A0A3Q7I8A0 – Glutathione reductase, Solanum lycopersicum

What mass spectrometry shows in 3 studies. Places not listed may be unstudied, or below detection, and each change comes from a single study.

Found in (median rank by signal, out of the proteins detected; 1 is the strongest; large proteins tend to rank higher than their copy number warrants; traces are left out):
  stamen	#710 of 2100 (1 study)
  leaf	#800 of 2100 (1 study)

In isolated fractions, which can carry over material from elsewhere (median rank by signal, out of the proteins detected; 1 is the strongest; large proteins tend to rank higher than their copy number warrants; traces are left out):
  phloem exudate	#270 of 1900 (1 study)